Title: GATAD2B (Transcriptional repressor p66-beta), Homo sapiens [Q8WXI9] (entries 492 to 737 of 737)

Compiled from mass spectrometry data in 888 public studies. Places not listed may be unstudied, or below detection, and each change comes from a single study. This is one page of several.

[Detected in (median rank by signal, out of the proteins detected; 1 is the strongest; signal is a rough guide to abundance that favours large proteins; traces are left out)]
• SW480 cells [rank 3900 of 6900 (7 studies, 1700 to 4400)]
• THP-1 macrophages (Homo sapiens with Vaccinia virus) [rank 4000 of 7200 (1 study)]
• colorectal cancer organoids [rank 3700 of 6200 (1 study)]
• bronchial epithelial cells (Homo sapiens with Severe acute respiratory syndrome coronavirus 2) [rank 3400 of 5400 (1 study)]
• HPNE cells [rank 3300 of 4900 (1 study)]
• synovial fibroblasts [rank 3700 of 6000 (1 study)]
• HFFF2 cells [rank 3900 of 6700 (1 study)]
• HPAF-II cells [rank 3300 of 4900 (1 study)]
• iPSC-derived astrocytes [rank 3900 of 6800 (4 studies, 2300 to 4600)]
• brain endothelial cells [rank 4400 of 8500 (1 study)]
• iPSC-derived myoblasts [rank 3600 of 5700 (1 study)]
• SW1463 cells [rank 4400 of 8600 (1 study)]
• endothelial colony forming cells [rank 4400 of 8300 (1 study)]
• hippocampal graft (Homo sapiens with Mus musculus) [rank 4200 of 7600 (1 study)]
• kidney endothelial cells [rank 4500 of 8500 (1 study)]
• metastatic pancreatic ductal adenocarcinoma tumor [rank 4100 of 7000 (1 study)]
• retinal pigment epithelium [rank 4200 of 7100 (1 study)]
• skin organoid epidermis [rank 4200 of 7100 (1 study)]
• bronchial epithelial cells (Homo sapiens with Severe acute respiratory syndrome-related coronavirus) [rank 3700 of 5400 (1 study)]
• pancreas [rank 4000 of 6300 (2 studies, 3600 to 4300)]
• exocrine pancreas parenchyma [rank 3800 of 5900 (1 study)]
• lung endothelial cells [rank 4600 of 8500 (1 study)]
• kidney cortex [rank 3900 of 6200 (1 study)]
• aortic smooth muscle cells [rank 3600 of 5300 (1 study)]
• anterior lens capsule [rank 3700 of 5500 (1 study)]
• bone marrow mesenchymal stromal cells [rank 3900 of 5800 (1 study)]
• liver endothelial cells [rank 4700 of 8400 (1 study)]
• cardiac endothelial cells [rank 4800 of 8400 (1 study)]
• kidney tubulointerstitium [rank 4300 of 6800 (1 study)]
• iPSC-derived astrocytes (Homo sapiens with JC polyomavirus) [rank 4600 of 7600 (1 study)]
• prefrontal cortex [rank 5000 of 8500 (1 study)]
• KM12C cells [rank 4400 of 6800 (1 study)]
• jejunal enteroids [rank 4400 of 6700 (1 study)]
• blood outgrowth endothelial cells [rank 4900 of 8300 (1 study)]
• iPSC-derived dopaminergic neurons [rank 5200 of 8800 (1 study)]
• colon goblet cells [rank 4700 of 6800 (1 study)]
• LS1034 cells [rank 5200 of 7900 (1 study)]
• placenta barrier model [rank 5000 of 7200 (1 study)]
• iPSC-derived macrophages [rank 5900 of 9100 (1 study)]

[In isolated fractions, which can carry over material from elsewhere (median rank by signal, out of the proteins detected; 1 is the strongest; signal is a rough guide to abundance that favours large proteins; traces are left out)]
• SU-DHL-5 cells, chromatin [rank 390 of 3400 (1 study)]
• HEK293F cells, nucleus [rank 520 of 5100 (1 study)]
• T47D cells, mitochondria [rank 410 of 2100 (1 study)]
• HEK293 cells, chromatin [rank 670 of 4500 (1 study)]
• MDS-L cells, nucleus [rank 510 of 2400 (1 study)]
• REH cells, nucleus [rank 410 of 1400 (1 study)]
• KBM-7 cells, chromatin [rank 640 of 3200 (1 study)]
• RS4;11 cells, cell surface [rank 570 of 2400 (1 study)]
• foreskin fibroblasts, nucleus [rank 780 of 4500 (1 study)]
• HEK293 cells, polysome fractions 9-10 [rank 660 of 2900 (1 study)]
• HD-MB03 cells, nucleus [rank 580 of 2200 (1 study)]
• HEK293 cells, nucleoplasm [rank 780 of 3400 (1 study)]
• U2OS cells, microtubule-enriched residue [rank 750 of 2800 (1 study)]
• fetal cortex cerebroids, soluble ECM fraction [rank 750 of 2800 (1 study)]
• SK-BR-3 cells, membranes [rank 710 of 2500 (1 study)]
• AMO-1 cells, cell surface [rank 820 of 3300 (1 study)]
• U2OS cells, nucleus [rank 840 of 3100 (1 study)]
• MDA-MB-231 cells, nucleus [rank 1200 of 4600 (1 study)]
• fibroblasts, nucleus (Homo sapiens with Murine respirovirus) [rank 1800 of 6600 (1 study)]
• fibroblasts, nucleus [rank 1800 of 6600 (1 study)]
• engineered vascular tissue, ECM-enriched extract (guanidine) [rank 2000 of 7800 (1 study)]

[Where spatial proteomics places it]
• nucleus [NCI-H1568 cells, NCI-H1975 cells, NCI-H2009 cells, NCI-H727 cells, U2OS cells, HEK293 cells, SGBS preadipocytes, iNeurons]
• chromatin [U2OS cells, THP-1 cells, CFBE41o- cells, A549 cells]

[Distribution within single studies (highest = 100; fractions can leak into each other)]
• bone cancer cell lines 100, haematopoietic and lymphoid cancer cell lines 94, autonomic ganglia cancer cell lines 85, prostate cancer cell lines 75, down to pleura cancer cell lines 29
• HCC1187 cells 100, SK-BR-3 cells 88, HCC70 cells 78, HCC1954 cells 73, down to HCC1937 cells 46
• HCC1599 cells 100, MDA-MB-453 cells 96, HCC2157 cells 77, SUM185PE cells 73, down to MDA-MB-231 cells 52
• embryoid bodies 100, induced pluripotent stem cells 54, foreskin fibroblasts 51
• SEM cells cell surface 100, SUP-B15 cells cell surface 86, TOM-1 cells cell surface 72, REH cells cell surface 69, down to BEL-1 cells cell surface 37
• HEL92.1.7 cells 100, RS4;11 cells 100, OCI-AML3 cells 90, KG-1a cells 88, down to MM1 cells 42
• A375 cells 100, G-361 cells 65, RPMI-7951 cells 63, SH-4 cells 54, down to SK-MEL-3 cells 40
• KYSE-270 cells 100, TT cells 67, COR-L24 cells 50, SU.86.86 cells 40
• SK-BR-3 cells membranes 100, PNT2 cells membranes 31
• Hep3B cells 100, PH5CH hepatocytes 85, SNU-182 cells 74, HLE cells 68, down to PLC/PRF/5 cells 26
• BLM cells 100, SK-MEL-147 cells 67, SK-MEL-2 cells 61, NCI-H1975 cells 59, down to NCI-H2030 cells 38
• Hep3B cells 100, PH5CH-LTm cells 100, PH5CM-LTb1 cells 96, PH5CH cells 85, down to PLC/PRF/5 cells 26
• GIN8 cells 100, GIN31 cells 63, GIN28 cells 36, astrocytes 35
• NIH:OVCAR-3 cells 100, A2780 cells 98, KURAMOCHI cells 86, ES-2 cells 66, down to SK-OV-3 cells 34
• fractions of neural stem cells: nucleus 100, whole 19, cytosol 5
• NOMO-1 cells 100, K562 cells 84, MOLM-16 cells 48
• fractions of MDA-MB-231 cells: large extracellular vesicles 100, small extracellular vesicles 10, motile vesicles 3, blebbisomes 1

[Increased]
• triple-negative breast tumor vs matched adjacent non-tumor tissue — surgically resected breast tissue from patients with triple-negative breast cancer — 1.6× (n=9)
• development group (neonates and infants) vs children and adults — brain microvessels isolated from post-mortem human cortex — 2.1× (n=10)
• colorectal cancer tumor vs adjacent normal tissue — colon tissue from colorectal cancer patients — 1.6× (n=45)
• embryoid bodies vs iPSCs — embryoid bodies differentiated from human hi12 iPSCs vs human hi12 induced pluripotent stem cells — 1.7× (n=3)
• invasive carcinoma vs FOXJ1-negative epithelium — laser-microdissected epithelial cells from human fallopian tube lesions and high-grade serous carcinoma — 1.6× (n=6)
• heat shock vs control — crude chromatin fraction of human HEK293 cells — 1.9× (n=3)
• 50 µM mitragynine (24 h) vs DMSO vehicle — human HT-29 colorectal adenocarcinoma cells — 3.3× (n=5)
• chronic BRAF-inhibitor resistant vs parental, both DMSO-treated — human K029A melanoma cells — 1.4× (n=3)
• hepatocellular carcinoma tumor vs adjacent non-tumor tissue — liver tissue from patients with hepatocellular carcinoma — 2.5× (n=124)
• lymphocyte-rich hepatocellular carcinoma vs adjacent normal tissue — formalin-fixed paraffin-embedded liver tissue from patients with hepatocellular carcinoma — 2.2× (n=13)
• large cell neuroendocrine carcinoma vs adenocarcinoma — early-stage non-small cell lung cancer tumours — 1.4× (n=10)
• day 10 vs day 1 of differentiation, without IGF1 — primary human myotubes differentiated in culture from skeletal muscle myoblasts in serum-free medium — 1.8× (n=4)
• day 21 neural stem cells vs day 0 iPSCs — 3D neural stem cell spheroids derived from human SBAD2 iPSCs by neural induction vs human SBAD2 induced pluripotent stem cells — 1.5× (n=5)
• 4 days vs 0 min of differentiation — human pluripotent stem cells differentiating into cerebral organoids — 1.4× (n=4)
• oxaliplatin vs untreated, both with OGT knockdown — human SW620 colorectal cancer cells — 2.2× (n=3)

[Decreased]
• PeS-9 (4 µM, 48 h) vs DMSO vehicle — human 22Rv1 prostate cancer cells — 2× (n=3)
• 22Rv1 prostate cancer cells vs benign RWPE-1 cells, both in MEM — human 22Rv1 prostate cancer cells vs human RWPE-1 benign prostate epithelial cells — 1.7× (n=3)
• bleomycin (60 ug/mL, 72 h) vs DMSO control — human A549 lung adenocarcinoma cells — 1.5× (n=5)
• EBV infection (14 days) vs uninfected — primary B cells isolated from human peripheral blood and cultured — 1.3× (n=3)
• prototypic OROV BeAn infection vs mock — brain organoids derived from human induced pluripotent stem cells — 2× (n=3)
• novel reassortant OROV infection vs mock — brain organoids derived from human induced pluripotent stem cells — 2× (n=3)
• SARS-CoV-2 infection (24 h) vs mock — human Calu-3 cells — 1.4× (n=3)
• differentiated cells vs stem cells — differentiated epithelial cells of human colon organoids grown in vitro vs stem cells of human colon organoids grown in vitro — 1.6× (n=3)
• cortical organoids (BrainPhys medium) vs undifferentiated iPSCs — 10-week cortical organoids differentiated from human induced pluripotent stem cells vs human induced pluripotent stem cells (UCLiOO017-A-1 line) — 5.2× (n=3)
• rosiglitazone vs solvent control — adipocytes differentiated in culture from stromal vascular fraction cells of human subcutaneous adipose tissue — 1.5× (n=7)
• DAP5 shRNA knockdown vs non-targeting shRNA — human H9 embryonic stem cells grown on Matrigel after passage on mouse feeder fibroblasts — 1.8× (n=4)
• HSV-1 infection 36 h vs 0 h — human gingival fibroblasts cultured in vitro — 1.7× (n=3)
• HSV-1 infection 48 h vs 0 h — human gingival fibroblasts cultured in vitro — 1.5× (n=3)
• 5 µM FRB44 vs untreated — patient-derived GNS166 glioma stem cells cultured as adherent neural stem cell cultures — 2.6× (n=4)
• 5 µM FRB56 vs untreated — patient-derived GNS166 glioma stem cells cultured as adherent neural stem cell cultures — 2.5× (n=4)
• NAA35 knockout vs wild type — human HAP1 cells — 4× (n=4)
• BI03058451 (1 µM, 24 h) vs DMSO — human HEK293 cells — 1.3× (n=3)
• cycloheximide (100 µg/ml, 24 h) vs DMSO — human HEK293 cells — 1.4× (n=3)
• CC-885 (1 µM, 24 h) vs DMSO — human HEK293 cells — 1.3× (n=3)
• hypoxia (1% O2, 1 week) vs normoxia (21% O2) — human HEK293 wild-type cells — 1.7× (n=3)
• 14 days on 3D PDMS scaffolds vs day 0 — CD34-positive hematopoietic stem cells from mobilized peripheral blood of healthy donors, expanded in vitro — 1.7× (n=4)
• MVA infection with cytosine arabinoside (18 h) vs mock-infected — human HFFF-TERT telomerase-immortalised foreskin fibroblasts — 1.3× (n=2)
• venetoclax-azacitidine resistant subline vs parental — human HL-60 acute myeloid leukemia cells — 1.6× (n=4)
• CD44 siRNA knockdown vs control — human Hs578T breast cancer cells — 1.5× (n=3)
• ionizing radiation-induced senescence vs proliferating cells — human hTERT RPE-1 retinal pigment epithelial cells — 2.7× (n=4)
• Zika virus infection vs mock, in empty-vector control cells — human Huh7.5 hepatoma cells transduced with lentivirus — 1.7× (n=4)
• dengue virus 2 infection vs mock, in empty-vector control cells — human Huh7.5 hepatoma cells transduced with lentivirus — 1.7× (n=5)
• replicative senescent vs proliferative, both ATP-supplemented — NP-40-soluble fraction of human IMR90 lung fibroblasts — 1.6× (n=4)
• Inflachromene (5 days) vs untreated — proliferative early-passage human IMR90 lung fibroblasts — 1.6× (n=3)
• day 40 neurons vs undifferentiated iPSCs — human iPSC-derived NGN2-induced glial-free excitatory neurons (igNeurons) differentiated from iPSCs — 2.4× (n=3)
• day 7 of neuronal induction vs undifferentiated iPSCs — human iPSC-derived cells carrying doxycycline-inducible NGN2, cultured feeder-free — 2.4× (n=3)
• day 14 of neuronal induction vs undifferentiated iPSCs — human iPSC-derived cells carrying doxycycline-inducible NGN2, cultured feeder-free — 2.1× (n=3)
• day 60 vs day 5 of maturation, cTnC D65A mutant — human iPSC-derived cardiomyocytes — quantified only in D65A day 5 (n=3)
• day 14 of neuronal differentiation vs undifferentiated iPSCs — human KOLF2.1J iPSCs differentiated into neurons in culture — 1.7× (n=5)
• day 21 of neuronal differentiation vs undifferentiated iPSCs — human KOLF2.1J iPSCs differentiated into neurons in culture — 1.7× (n=5)
• day 28 of neuronal differentiation vs undifferentiated iPSCs — human KOLF2.1J iPSCs differentiated into neurons in culture — 2× (n=5)
• H1N1 (MOI 5, 5 days) vs mock infection — human iPSC-derived (KOLF2.1J) neurons differentiated for 21 days — 1.6× (n=3)
• day 11 of differentiation vs day 0 iPSCs — human Ff-I01 iPSCs differentiated into hepatocyte-like cells in 2D culture — 1.3× (n=3)
• day 13 of differentiation vs day 0 iPSCs — human Ff-I01 iPSCs differentiated into hepatocyte-like cells in 2D culture — 1.9× (n=3)
• day 17 of differentiation vs day 0 iPSCs — human Ff-I01 iPSCs differentiated into hepatocyte-like cells in 2D culture — 2× (n=2)
• day 21 of differentiation vs day 0 iPSCs — human Ff-I01 iPSCs differentiated into hepatocyte-like cells in 2D culture — 2.3× (n=3)
• apical-out suspension culture vs Matrigel culture, both in differentiation medium for 6 days — human jejunal enteroids derived from adult stem cells — 3.4× (n=4)
• heat shock (0 h recovery) vs mock shock — NP-40-soluble proteins of human K562 cells — 1.8× (n=3)
• heat shock (1 h recovery) vs mock shock — NP-40-soluble proteins of human K562 cells — 1.5× (n=3)
• differentiation day 4 (96 h) vs proliferating myoblasts (day -1) — immortalized human KM155C25 skeletal muscle satellite cells — 1.3× (n=3)
• hepatocellular carcinoma vs intrahepatic cholangiocarcinoma on normal liver — fresh-frozen tumour tissue from patients with liver or bile duct cancers — 11× (n=6)
• LNCaP prostate cancer cells vs benign RWPE-1 cells, both in MEM — human LNCaP prostate cancer cells vs human RWPE-1 benign prostate epithelial cells — 2.7× (n=3)
• M2 macrophages vs monocytes — monocyte-derived myeloid cells from healthy human blood donors vs monocytes from healthy human blood donors — 2.9× (n=3)
• TGF-β1 (10 days) vs untreated — human MCF10A cells — 1.4× (n=2)
• co-culture with neural progenitor cells vs spheroids alone — human MCF-7 breast cancer cells FACS-sorted from 3D spheroids — 1.3× (n=4)
• long-term estrogen-deprived (LTED) vs parental, both serum-starved and unstimulated — human MCF7 breast cancer cells — 2.1× (n=3)
• CD44 siRNA knockdown vs control — human MDA-MB-231 breast cancer cells — 1.3× (n=3)
• palbociclib (7 days) vs DMSO, in serum-containing medium — human MDA-MB-231 breast cancer cells — 2.1× (n=2)
• palbociclib (7 days) vs DMSO, serum-free medium for the last 24 h — human MDA-MB-231 breast cancer cells — 2× (n=3)
• actinomycin D (18 h) vs untreated — human MDA-MB-231 breast cancer cells — 1.9× (n=5)
• PC3 prostate cancer cells vs benign RWPE-1 cells, both in MEM — human PC3 prostate cancer cells vs human RWPE-1 benign prostate epithelial cells — 1.6× (n=3)
• day 8 vs day 0 of neuronal induction, 2D culture — human ReNcell neural stem cells differentiated into neurons — 1.5× (n=2)
• day 18 vs day 0 of neuronal induction, 2D culture — human ReNcell neural stem cells differentiated into neurons — 1.7× (n=2)
• day 8 vs day 0 of neuronal induction, 3D culture — human ReNcell neural stem cells differentiated into neurons — 1.3× (n=2)
• day 18 vs day 0 of neuronal induction, 3D culture — human ReNcell neural stem cells differentiated into neurons — 1.7× (n=2)
• palbociclib 6 days vs 2 days — human RPE1 cells arrested in G1 with palbociclib — 1.3× (n=3)
• palbociclib alone (enlarged) vs palbociclib plus Torin1 for 6 days — human RPE1 cells arrested in G1 with palbociclib — 1.5× (n=3)
• 10 µM TBBPA vs DMSO (8 days) — in vitro differentiated human SGBS adipocytes — 1.6× (n=4)
• differentiated vs undifferentiated, wild type — human SH-SY5Y neuroblastoma cells — 1.6× (n=3)
• FT671 vs DMSO, undifferentiated — human SH-SY5Y neuroblastoma cells — 1.7× (n=3)
• differentiation for 10 days vs undifferentiated, wild type — human SH-SY5Y neuroblastoma cells — 1.8× (n=3)
• Semliki Forest virus infection vs mock — human THP-1 cells — 1.7× (n=4)
• MVA infection (12 h) vs mock-infected (12 h) — PMA-differentiated human THP-1 macrophages — 1.4× (n=2)
• MVA infection with cytosine arabinoside (12 h) vs mock-infected (12 h) — PMA-differentiated human THP-1 macrophages — 1.3× (n=2)
• PMA-differentiated M0 macrophages vs undifferentiated THP-1 monocytes — PMA-differentiated human THP-1 macrophages vs human THP-1 cells — 1.7× (n=3)
• DON vs untreated — human U1 promonocytic cells latently infected with HIV-1 — 1.3× (n=3)
• DON plus prostratin vs untreated — human U1 promonocytic cells latently infected with HIV-1 — 1.4× (n=3)
• DON vs untreated — human U937 promonocytic cells — 1.7× (n=3)
• DON plus prostratin vs untreated — human U937 promonocytic cells — 1.8× (n=3)
• etoposide-resistant WERI-ETOR vs parental WERI-RB1 — human WERI-RB1 retinoblastoma cells — 1.6× (n=5)

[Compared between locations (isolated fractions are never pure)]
• late vs early endosomes, infected without amphotericin B — Homo sapiens A549 cells — 2× higher (n=3)
• immune-enriched vs tumor-enriched cellular neighborhood — archival FFPE triple-negative breast cancer tissue, laser-microdissected cellular neighborhoods — 2.4× lower (n=4)
• nucleus vs cytosol, resting cells — Homo sapiens CD4+ T cells — 4.4× higher (n=3)
• nucleus vs cytoplasm in mock-infected cells — Homo sapiens cultured cells — 3.2× higher (n=4)
• cultured fibroblasts vs cultured keratinocytes — Homo sapiens — 2.2× lower (n=5)
• nuclear vs cytoplasmic fraction, mock-infected — Homo sapiens foreskin fibroblasts — 55× higher (n=3)
• nuclear fraction vs cytoplasmic fraction — Homo sapiens HEK293F cells — 15× higher (n=4)
• HepG2 cells vs PH5CH hepatocytes — Homo sapiens — 2.1× lower (n=3)
• HT-29 cells vs iPSCs — Homo sapiens — 1.6× higher (n=3)
• hiPS cells vs HEK293 cells, both carrying inducible KRAB-dCas9 — Homo sapiens — 5× lower (n=3)
• neurites vs somata, wild-type ZNF804A — Homo sapiens iPSC-derived cortical neurons — 2.3× lower (n=5)
• CD44-negative GLAST-negative oligodendrocyte-like cells vs CD44-positive GLAST-positive astrocyte-like cells — sorted cells of the IDH1-mutant astrocytoma-derived line LGG275 after growth factor withdrawal — 1.6× higher (n=3)
• nucleus vs whole cell input — human neural stem cells — 5.1× higher (n=4)
• nucleus vs cytosol — human neural stem cells — 16× higher (n=4)
• type II vs type I fibers, before training — Homo sapiens skeletal muscle — 1.6× higher (n=12)

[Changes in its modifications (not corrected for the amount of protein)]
• K432 acetylation (Q8WXI9): HDAC3 knockout with catalytically inactive HDAC3 vs wild type — human HAP1 cells — 1.3× lower (n=3)
• K454 acetylation (Q8WXI9): HDAC3 knockout with catalytically inactive HDAC3 vs wild type — human HAP1 cells — 1.4× lower (n=3)
• S122 phosphorylation (Q8WXI9): cisplatin for 24 h vs untreated, V5 control cells — human OVCAR5 ovarian cancer cells — 3.7× higher (n=4)
• S122 phosphorylation (Q8WXI9): cisplatin for 24 h vs untreated, V5-CT45 cells — human OVCAR5 ovarian cancer cells — 3.5× higher (n=4)
• S122 phosphorylation (Q8WXI9): LB-100 (4 µM, 12 h) vs untreated — human SW-480 colorectal adenocarcinoma cells — 2.6× lower (n=4)
• S129 phosphorylation (Q8WXI9): LB-100 (4 µM, 12 h) vs untreated — human SW-480 colorectal adenocarcinoma cells — 2.5× lower (n=4)
• S135 phosphorylation (Q8WXI9): 10% serum (10 min) vs untreated — human cardiac myocytes (HCM) in culture — 1.9× higher (n=4)
• S140 phosphorylation (Q8WXI9): MRTX1257 (24 h) vs DMSO — human NCI-H358 lung cancer cells — 1.6× higher (n=4)
• S17 phosphorylation (Q8WXI9): 10% serum (10 min) vs untreated — human HaCaT cells — 4.1× higher (n=4)
• S213 phosphorylation (Q8WXI9): 30 min anti-IgM stimulation vs unstimulated, both with DMSO solvent — human BL-2 Burkitt lymphoma cells — 1.3× lower (n=2)
• S334 phosphorylation (Q8WXI9): prostaglandin E2 vs untreated — human primary CD8+ T cells — 2.7× lower (n=5)
• S334 phosphorylation (Q8WXI9): Salmonella infection (30 min) vs uninfected — human HCT116 cells — 2.7× higher (n=3)
• S334 phosphorylation (Q8WXI9): 10% serum (10 min) vs untreated — human ML-1 cells — 130× lower (n=4)
• S334 phosphorylation (Q8WXI9): SCF (30 min) vs untreated — human skin-derived mast cells cultured from skin — 1.7× lower (n=3)
• S334 phosphorylation (Q8WXI9): SCF (30 min) vs untreated — human skin-derived mast cells cultured from foreskin tissue — 1.7× lower (n=3)
• S334 phosphorylation (Q8WXI9): 4 days vs 0 min of differentiation — human pluripotent stem cells differentiating into cerebral organoids — 1.3× higher (n=4)
• S334 phosphorylation (Q8WXI9): 8 days vs 0 min of differentiation — human pluripotent stem cells differentiating into cerebral organoids — 1.4× higher (n=4)
• S334 phosphorylation (Q8WXI9): lipid-tethered Siglec-9 glycopolypeptide vs vehicle, both with LPS for 5 min — CMAS knockout THP-1 macrophages stimulated with LPS — 1.5× lower (n=3)
• S334 and/or S338 phosphorylation (Q8WXI9): cisplatin for 24 h vs untreated, V5 control cells — human OVCAR5 ovarian cancer cells — 2.6× higher (n=4)
• S334 and/or S338 phosphorylation (Q8WXI9): cisplatin for 24 h vs untreated, V5-CT45 cells — human OVCAR5 ovarian cancer cells — 3× higher (n=4)
• S338 phosphorylation (Q8WXI9): 30 min anti-IgM stimulation vs unstimulated, both with DMSO solvent — human BL-2 Burkitt lymphoma cells — 1.9× higher (n=2)
• S338 phosphorylation (Q8WXI9): 10% serum (10 min) vs untreated — human BT-474 cells — 5.6× higher (n=4)
• S338 phosphorylation (Q8WXI9): 10% serum (10 min) vs untreated — human cardiac myocytes (HCM) in culture — 40× higher (n=4)
• S338 phosphorylation (Q8WXI9): 10% serum (10 min) vs untreated — human DLD-1 cells — 90× higher (n=4)
• S338 phosphorylation (Q8WXI9): 10% serum (10 min) vs untreated — human HaCaT cells — 86× higher (n=4)
• S338 phosphorylation (Q8WXI9): Salmonella infection (30 min) vs uninfected — human HCT116 cells — 2.7× higher (n=3)
• S338 phosphorylation (Q8WXI9): USP7 inhibitor (2 h) vs untreated — human retinal pigment epithelial cells — 3.9× higher (n=3)
• S338 phosphorylation (Q8WXI9): USP7 inhibitor (4 h) vs untreated — human retinal pigment epithelial cells — 4.9× higher (n=2)
• S338 phosphorylation (Q8WXI9): okadaic acid vs untreated — human retinal pigment epithelial cells — 3.3× higher (n=3)
• S338 phosphorylation (Q8WXI9): SCF (8 min) vs untreated — human skin-derived mast cells cultured from skin — quantified only in SCF 8 min (n=3)
• S338 phosphorylation (Q8WXI9): SCF (30 min) vs untreated — human skin-derived mast cells cultured from skin — quantified only in SCF 30 min (n=3)
• S338 phosphorylation (Q8WXI9): SCF (8 min) vs untreated — human skin-derived mast cells cultured from foreskin tissue — quantified only in SCF 8 min (n=3)
• S338 phosphorylation (Q8WXI9): SCF (30 min) vs untreated — human skin-derived mast cells cultured from foreskin tissue — quantified only in SCF 30 min (n=3)
• S340 phosphorylation (Q8WXI9): 30 min anti-IgM stimulation vs unstimulated, both with DMSO solvent — human BL-2 Burkitt lymphoma cells — 2.8× higher (n=2)
• S340 phosphorylation (Q8WXI9): 10% serum (10 min) vs untreated — human BT-474 cells — 10× lower (n=4)
• S486 phosphorylation (Q8WXI9): hypoxia and glucose deprivation vs normoxia and glucose-replete — human 5637 bladder cancer cells — 2.1× lower (n=3)
• S486 phosphorylation (Q8WXI9): vincristine vs untreated — human BE(2)-C MYCN-amplified neuroblastoma cells — 2.1× higher (n=3)
• S486 phosphorylation (Q8WXI9): 10% serum (10 min) vs untreated — human cardiac myocytes (HCM) in culture — 1.6× higher (n=4)
• S486 phosphorylation (Q8WXI9): 10% serum (10 min) vs untreated — human DLD-1 cells — 1.7× higher (n=4)
• S486 phosphorylation (Q8WXI9): Salmonella infection (30 min) vs uninfected — human HCT116 cells — 3× higher (n=3)
• S486 phosphorylation (Q8WXI9): Salmonella infection for 2 h vs 30 min — human HCT116 cells — 2.5× lower (n=3)
• S486 phosphorylation (Q8WXI9): FGF4 (1 h) vs untreated — human MCF-7 breast cancer cells — 2.3× higher (n=3)
• S486 phosphorylation (Q8WXI9): USP7 inhibitor (2 h) vs untreated — human retinal pigment epithelial cells — 1.7× higher (n=3)
• S486 phosphorylation (Q8WXI9): USP7 inhibitor (4 h) vs untreated — human retinal pigment epithelial cells — 1.7× higher (n=2)
• S486 phosphorylation (Q8WXI9): okadaic acid vs untreated — human retinal pigment epithelial cells — 1.5× higher (n=3)
• S486 phosphorylation (Q8WXI9): 4 days vs 0 min of differentiation — human pluripotent stem cells differentiating into cerebral organoids — 1.4× higher (n=4)
• S486 phosphorylation (Q8WXI9): LB-100 (4 µM, 12 h) vs untreated — human SW-480 colorectal adenocarcinoma cells — 1.8× higher (n=4)
• S486 phosphorylation (Q8WXI9): lipid-tethered Siglec-9 glycopolypeptide vs vehicle, both with LPS for 5 min — CMAS knockout THP-1 macrophages stimulated with LPS — 1.5× higher (n=3)
• S517 phosphorylation (Q8WXI9): USP7 inhibitor (2 h) vs untreated — human retinal pigment epithelial cells — 1.5× higher (n=3)
• S517 phosphorylation (Q8WXI9): USP7 inhibitor (4 h) vs untreated — human retinal pigment epithelial cells — 1.8× higher (n=2)
• S517 phosphorylation (Q8WXI9): okadaic acid vs untreated — human retinal pigment epithelial cells — 4.3× higher (n=3)
• S586 phosphorylation (Q8WXI9): 10% serum (10 min) vs untreated — human HaCaT cells — 3.4× higher (n=4)
• T120 phosphorylation (Q8WXI9): cisplatin for 24 h vs untreated, V5 control cells — human OVCAR5 ovarian cancer cells — 3.8× higher (n=4)
• T120 phosphorylation (Q8WXI9): cisplatin for 24 h vs untreated, V5-CT45 cells — human OVCAR5 ovarian cancer cells — 4.5× higher (n=4)
• T120 phosphorylation (Q8WXI9): LB-100 (4 µM, 12 h) vs untreated — human SW-480 colorectal adenocarcinoma cells — 2× lower (n=4)
• T200 phosphorylation (Q8WXI9): 30 min anti-IgM stimulation vs unstimulated, both with DMSO solvent — human BL-2 Burkitt lymphoma cells — 1.7× lower (n=2)
• T5 phosphorylation (Q8WXI9): USP7 inhibitor (2 h) vs untreated — human retinal pigment epithelial cells — 2.3× lower (n=3)
• T5 phosphorylation (Q8WXI9): USP7 inhibitor (4 h) vs untreated — human retinal pigment epithelial cells — 2× lower (n=2)
• T5 phosphorylation (Q8WXI9): okadaic acid vs untreated — human retinal pigment epithelial cells — 1.3× lower (n=3)
• Y317 tyrosine phosphorylation (Q8WXI9): CSK inhibitor (120 min) vs DMSO — human DOHH2 B-cell lymphoma cells — 2.3× lower (n=3)
• Y317 tyrosine phosphorylation (Q8WXI9): CSK inhibitor (120 min) vs DMSO — human HBL1 B-cell lymphoma cells — 2.1× higher (n=3)
• Y317 tyrosine phosphorylation (Q8WXI9): CSK inhibitor (120 min) vs DMSO — human TMD8 B-cell lymphoma cells — 1.6× lower (n=3)